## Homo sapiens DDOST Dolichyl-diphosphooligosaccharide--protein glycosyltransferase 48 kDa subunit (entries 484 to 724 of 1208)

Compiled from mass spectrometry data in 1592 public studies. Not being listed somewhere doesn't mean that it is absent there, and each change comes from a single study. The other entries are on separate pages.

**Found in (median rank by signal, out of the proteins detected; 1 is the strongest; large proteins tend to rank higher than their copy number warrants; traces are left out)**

* prostate; #420 of 2500 (3 studies, 150 to 950)
* RKO cells; #610 of 5200 (9 studies, middle half 550 to 800)
* breast lobules; #250 of 900 (1 study)
* brainstem organoids; #460 of 3000 (1 study)
* SK-N-SH cells; #490 of 3300 (1 study)
* mesangial cells; #700 of 6800 (1 study)
* femoral artery; #510 of 3600 (1 study)
* adipocytes; #520 of 3700 (2 studies, 500 to 540)
* ACH-3P cells; #430 of 2600 (1 study)
* SH-SY5Y cells; #720 of 7100 (15 studies, middle half 410 to 850)
* prostate cancer organoids; #720 of 7100 (1 study)
* SK-OV-3 cells; #570 of 4400 (4 studies, 240 to 1700)
* mature monocyte-derived dendritic cells; #530 of 3800 (1 study)
* testicular peritubular cells; #440 of 2600 (2 studies, 370 to 510)
* brown adipocytes; #480 of 3100 (1 study)
* patient-derived glioblastoma cells; #560 of 4100 (1 study)
* SUIT-2.028 cells; #360 of 1700 (1 study)
* germinal vesicle oocytes; #680 of 6000 (1 study)
* T47D cells; #570 of 4300 (8 studies, middle half 330 to 850)
* paraganglioma; #520 of 3500 (1 study)
* iPSC-derived cortical neurons; #650 of 5500 (2 studies, 380 to 920)
* hTERT RPE-1 cells; #740 of 7100 (3 studies, 680 to 940)
* 143B cells; #590 of 4500 (1 study)
* SK-N-BE(2) cells; #720 of 6600 (2 studies, 700 to 730)
* lymph node; #400 of 2000 (1 study)
* NCI-H1650 cells; #510 of 3300 (1 study)
* embryonic stem cells; #750 of 7100 (6 studies, 180 to 1700)
* bronchial epithelial cells; #540 of 3700 (3 studies, 300 to 630)
* OVCAR-8 cells; #690 of 6000 (3 studies, 610 to 1400)
* thrombus; #370 of 1800 (2 studies, 260 to 490)
* nasal epithelium ALI culture (Homo sapiens with Severe acute respiratory syndrome coronavirus 2); #580 of 4300 (1 study)
* MDA-MB-468 cells; #670 of 5600 (5 studies, 390 to 810)
* AsPC-1 cells; #560 of 4000 (3 studies, 540 to 700)
* small airway; #460 of 2600 (1 study)
* 293T cells (Homo sapiens with Severe acute respiratory syndrome coronavirus 2); #780 of 7600 (1 study)
* epithelium overlying fibroblastic foci; #450 of 2500 (1 study)
* osteoblasts; #760 of 7100 (1 study)
* iris; #480 of 2800 (1 study)
* LM3 cells; #660 of 5300 (1 study)
* gingiva; #350 of 1400 (1 study)
* JSQ-3 cells; #520 of 3300 (1 study)
* trophoblast stem cells; #660 of 5200 (2 studies, 270 to 1100)
* VL-17A cells; #720 of 6100 (1 study)
* NB1 cells; #840 of 8300 (2 studies, 240 to 1400)
* pancreatic neuroendocrine neoplasm; #770 of 7000 (1 study)
* lung fibroblasts on scaffold; #180 of 390 (1 study)
* colon mucosa; #570 of 3700 (4 studies, 270 to 620)
* lung adenocarcinoma cells; #700 of 5600 (3 studies, 360 to 1200)
* cultured breast cell line; #780 of 6900 (1 study)
* ChiPS4 cells; #580 of 3900 (1 study)
* fibroblastic foci; #420 of 2000 (2 studies, 270 to 570)
* blood neutrophils; #580 of 3800 (9 studies, middle half 420 to 690)
* stem cell-derived cerebral organoids; #700 of 5600 (1 study)
* HEL cells; #700 of 5500 (1 study)
* coronary artery smooth muscle cells; #570 of 3600 (2 studies, 490 to 640)
* stratum corneum; #560 of 3500 (1 study)
* MAST109 cells; #880 of 8700 (1 study)
* pancreatic duct-like organoids; #680 of 5200 (2 studies, 170 to 1200)
* activated CD4+ T cells; #560 of 3400 (1 study)
* skull bone marrow; #630 of 4300 (1 study)
* HPAF-II cells; #590 of 3800 (2 studies, 460 to 720)
* U1 cells (Homo sapiens with Human immunodeficiency virus 1); #760 of 6400 (1 study)
* SK-N-BE(2) cells (Homo sapiens with Human alphaherpesvirus 3); #710 of 5600 (1 study)
* amnion; #440 of 2100 (1 study)
* urinary bladder; #530 of 3100 (2 studies, 380 to 690)
* HD-MB03 cells; #630 of 4300 (2 studies, 510 to 750)
* OKF6/TERT1 cells; #620 of 4100 (1 study)
* MEL202 R625G-DEG cells; #860 of 7900 (1 study)
* ocular surface; #380 of 1600 (1 study)
* nasal epithelium ALI culture; #630 of 4300 (1 study)
* pancreatic tumor stroma; #420 of 1900 (1 study)
* SNU-423 cells; #780 of 6600 (1 study)
* left ventricle myocardium; #510 of 2700 (2 studies, 350 to 670)
* CD4+CCR6+ T cells; #680 of 5000 (1 study)
* cardiac organoids; #700 of 5200 (2 studies)
* peripheral blood leukocytes; #620 of 4100 (1 study)
* blood platelets; #490 of 2600 (4 studies, 250 to 910)
* Huh7 cells (Homo sapiens with Severe acute respiratory syndrome coronavirus 2); #750 of 5900 (2 studies, 290 to 1200)
* memory T cells; #730 of 5500 (1 study)
* H1688 cells; #460 of 2200 (1 study)
* CHME3 cells; #600 of 3800 (1 study)
* fibroblasts (Homo sapiens with human cytomegalovirus); #800 of 6600 (1 study)
* SK-N-BE(2)-C cells; #670 of 4700 (1 study)
* neuroblastoma cells; #470 of 2300 (2 studies, 150 to 800)
* lung; #560 of 3200 (10 studies, middle half 430 to 870)
* DKFZ-BT40 cells; #740 of 5600 (1 study)
* HGEK-16 gingival keratinocytes (Homo sapiens with Aggregatibacter actinomycetemcomitans); #570 of 3300 (1 study)
* sperm; #560 of 3200 (8 studies, middle half 280 to 940)
* RERF-LC-KJ cells; #570 of 3300 (1 study)
* right ventricle myocardium; #510 of 2600 (1 study)
* urothelial tumoroids; #620 of 3800 (1 study)
* Flp-In 293 cells; #880 of 7700 (1 study)
* synovial membrane; #840 of 7000 (1 study)
* glomeruli; #630 of 3800 (2 studies, 540 to 710)
* PC-3 and PC-3M cells; #520 of 2600 (1 study)
* MDA-MB-231 cells; #660 of 4200 (39 studies, middle half 530 to 880)
* arterial media; #260 of 670 (1 study)
* muscle-tendon tissue; #560 of 3000 (1 study)
* SKOV3-IP1 cells; #820 of 6300 (1 study)
* RS4;11 cells; #790 of 5800 (1 study)
* platelets; #580 of 3100 (7 studies, 290 to 680)
* intermediate monocytes; #660 of 4100 (1 study)
* AML blasts; #790 of 5800 (2 studies, 290 to 1300)
* GP2d cells; #820 of 6200 (1 study)
* H226 cells; #580 of 3100 (1 study)
* H292 cells; #430 of 1700 (1 study)
* Burkitt lymphoma tumor; #730 of 4900 (1 study)
* breast; #500 of 2300 (6 studies, 300 to 890)
* HFFF-TERT fibroblasts (Homo sapiens with human cytomegalovirus); #790 of 5800 (1 study)
* skin organoid epidermis; #880 of 7100 (1 study)
* skeletal muscle organoids; #320 of 920 (1 study)
* tonsil; #630 of 3600 (2 studies, 550 to 710)
* mammary xenograft tumor (Homo sapiens with Mus musculus); #950 of 8100 (1 study)
* TEX cells; #870 of 6800 (1 study)
* proximal colon; #420 of 1600 (1 study)
* SeAx cells; #630 of 3500 (1 study)
* CD34+ hematopoietic stem/progenitor cells; #890 of 7000 (1 study)
* blastocyst; #810 of 5800 (1 study)
* mesenchymal stem cells; #740 of 4800 (4 studies, 130 to 1300)
* kidney organoids; #670 of 3800 (2 studies, 380 to 960)
* iPSC-derived neural cells; #980 of 8300 (1 study)
* distal colon; #430 of 1600 (1 study)
* meningioma; #500 of 2100 (1 study)
* lymphoblastoid cells; #650 of 3600 (2 studies, 620 to 690)
* nasal mucosa; #540 of 2400 (2 studies, 280 to 790)
* epidermis; #470 of 1900 (5 studies, 250 to 680)
* carotid atherosclerotic plaque; #600 of 3000 (2 studies, 480 to 720)
* cartilage; #280 of 620 (1 study)
* HMEC-1 cells; #640 of 3300 (1 study)
* lung airway cells; #430 of 1500 (1 study)
* MKN cells; #530 of 2200 (1 study)
* C1R cells; #540 of 2200 (1 study)
* choroid plexus organoids; #900 of 6300 (1 study)
* NALM-6 cells; #1000 of 8100 (1 study)
* adrenal medulla; #560 of 2400 (1 study)
* intrahepatic cholangiocarcinoma cell lines; #590 of 2700 (1 study)
* intervertebral disc (Homo sapiens with Mycobacterium tuberculosis); #430 of 1400 (1 study)
* stem cell-derived islets; #790 of 4700 (1 study)
* 1BR3-hTERT cells; #990 of 7400 (1 study)
* dental pulp stem cells; #760 of 4400 (1 study)
* HepaRG cells; #540 of 2200 (3 studies, 510 to 650)
* BPH1 cells; #460 of 1600 (1 study)
* induced regulatory T cells; #690 of 3500 (1 study)
* ascending colon; #550 of 2300 (1 study)
* iPSC-derived retinal pigment epithelium; #1000 of 7600 (1 study)
* PL45 cells; #580 of 2500 (1 study)
* esophagus; #610 of 2800 (6 studies, 110 to 910)
* subcutaneous adipose tissue; #730 of 3900 (3 studies, 580 to 1600)
* pluripotent stem cell-derived neurons; #750 of 4100 (1 study)
* A1847 cells; #780 of 4400 (1 study)
* skin; #630 of 2900 (11 studies, middle half 350 to 790)
* visceral adipose tissue; #570 of 2400 (2 studies, 540 to 610)
* CFPAC-1 cells; #550 of 2200 (2 studies, 510 to 590)
* HFFF2 cells (Homo sapiens with Human betaherpesvirus 5); #970 of 6800 (1 study)
* SW1990 cells; #990 of 7000 (1 study)
* RPE1 cells; #650 of 3000 (6 studies, 280 to 810)
* triple-negative breast cancer cells; #570 of 2300 (1 study)
* lung microvascular endothelial cells; #810 of 4600 (1 study)
* high-grade glioma; #700 of 3500 (2 studies, 680 to 720)
* blood; #700 of 3400 (1 study)
* oocytes; #520 of 1900 (1 study)
* cortical neurons; #560 of 2200 (1 study)
* QH cells; #710 of 3500 (1 study)
* U937 cells; #880 of 5400 (6 studies, 340 to 1800)
* head and neck squamous cell carcinoma tumor; #1200 of 9200 (1 study)
* CD8+ T cells; #590 of 2400 (4 studies, 360 to 1300)
* NUGC cells; #570 of 2200 (1 study)
* kidney; #670 of 3100 (8 studies, middle half 490 to 780)
* Panc 10.05 cells; #900 of 5500 (1 study)
* regulatory T cells; #680 of 3100 (1 study)
* differentiated neural progenitor cells; #940 of 5900 (1 study)
* naive T cells; #900 of 5400 (1 study)
* midbrain organoids; #810 of 4400 (2 studies, 520 to 1100)
* MDA-MB-231-LM2 cells; #920 of 5600 (1 study)
* bronchoalveolar lavage fluid; #700 of 3200 (2 studies, 200 to 1200)
* HLE-B3 cells; #840 of 4600 (1 study)
* MRC-5 cells; #610 of 2400 (2 studies, 240 to 980)
* epithelial cells; #660 of 2900 (1 study)
* lymphoma cell lines; #1200 of 9100 (1 study)
* HGEK-16 gingival keratinocytes (Homo sapiens with Aggregatibacter aphrophilus with Aggregatibacter actinomycetemcomitans); #720 of 3300 (1 study)
* monocyte-derived dendritic cells; #580 of 2100 (1 study)
* epiretinal membrane; #420 of 1200 (1 study)
* MOLT-4 cells; #940 of 5600 (2 studies, 600 to 1300)
* conventional CD4+ T cells; #680 of 3000 (1 study)
* Ewing sarcoma cells; #1100 of 7300 (1 study)
* HaCaT cells (Homo sapiens with Human alphaherpesvirus 1); #960 of 5800 (1 study)
* Expi293F cells; #740 of 3400 (1 study)
* right atrial appendage; #800 of 3900 (1 study)
* giant cell tumor of bone cells; #1100 of 7000 (1 study)
* alveoli; #480 of 1400 (1 study)
* LN-18 cells; #610 of 2300 (1 study)
* HaCaT cells; #650 of 2500 (9 studies, middle half 510 to 940)
* HFE cells; #530 of 1700 (1 study)
* KMS-34 cells; #890 of 4700 (1 study)
* skin dermal-epidermal junction; #400 of 920 (1 study)
* iPSC-derived neuronal cells; #1100 of 7600 (1 study)
* A549 cells (Homo sapiens with Severe acute respiratory syndrome coronavirus 2); #840 of 4100 (4 studies, 300 to 1200)
* sputum; #620 of 2200 (2 studies, 510 to 730)
* glioblastoma tumor; #740 of 3100 (1 study)
* ECRF24 cells; #760 of 3300 (1 study)
* osteosarcoma cells; #1100 of 7100 (1 study)
* HCT-15 cells; #1000 of 5900 (2 studies, 190 to 1800)
* cervical squamous cell carcinoma cells; #1100 of 6300 (1 study)
* THP-1 macrophages (Homo sapiens with Vaccinia virus); #1100 of 7200 (1 study)
* Capan-2 cells; #660 of 2400 (3 studies, 260 to 710)
* HFFF2 cells; #1100 of 6700 (1 study)
* circulating osteoprogenitor cells; #710 of 2900 (1 study)
* ABC-1 cells; #780 of 3300 (1 study)
* SEM cells; #1200 of 8100 (1 study)
* left ventricle; #970 of 5000 (5 studies, 530 to 1400)
* A549-hACE2 cells; #1100 of 6700 (1 study)
* synovial fibroblasts; #640 of 2200 (3 studies, 130 to 1500)
* endometrium; #870 of 4000 (1 study)
* brain; #950 of 4700 (5 studies, 800 to 2400)
* fibroblasts (Homo sapiens with Human betaherpesvirus 5); #1200 of 6900 (1 study)
* abdominal aorta; #340 of 600 (1 study)
* monocytes; #750 of 2900 (4 studies, 150 to 1200)
* EBC-1 cells; #990 of 5000 (2 studies, 870 to 1100)
* tubulointerstitium; #500 of 1300 (1 study)
* ovarian clear cell carcinoma cells; #1100 of 6100 (1 study)
* ERα-CALUX cells; #960 of 4700 (1 study)
* LS174T cells; #970 of 4700 (2 studies, 900 to 1000)
* bone marrow-derived mesenchymal stromal cells; #360 of 650 (1 study)
* OE33 cells; #950 of 4600 (2 studies, 650 to 1300)
* metastatic tumor; #640 of 2100 (1 study)
* MUTZ-3 cells; #920 of 4200 (1 study)
* SNU-C5 cells; #1300 of 8000 (1 study)
* SNU-C5 cells (Homo sapiens with Escherichia coli); #1400 of 9100 (1 study)
* LOUCY cells; #860 of 3600 (1 study)
* esophageal epithelium; #710 of 2500 (1 study)
* BT40 cells; #970 of 4600 (1 study)
* BxPC-3 cells; #830 of 3300 (3 studies, 750 to 840)
* A-498 cells; #1000 of 5300 (2 studies, 1000 to 1100)
* left atrium; #1000 of 5300 (1 study)
* pancreatic cancer cell lines; #850 of 3500 (1 study)
* RD cells (Homo sapiens with Enterovirus A71); #730 of 2600 (1 study)
* thymus; #800 of 3100 (1 study)
* PEER cells; #840 of 3400 (1 study)
* OSU-CLL cells; #420 of 840 (1 study)
* SU-DIPGXIII cells; #740 of 2600 (1 study)
* substantia nigra; #1000 of 5000 (2 studies, 990 to 1100)